Title: Gossypium hirsutum LOC107939482 – Aldehyde oxidase GLOX1

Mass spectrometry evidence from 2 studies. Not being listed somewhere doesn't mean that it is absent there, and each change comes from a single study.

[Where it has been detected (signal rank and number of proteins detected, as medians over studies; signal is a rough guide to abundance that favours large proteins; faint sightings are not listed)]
mature pollen [rank 16 of 4400 (1 study)]
pollen [rank 20 of 810 (1 study)]
pollen, binucleate microspore stage [rank 110 of 4500 (1 study)]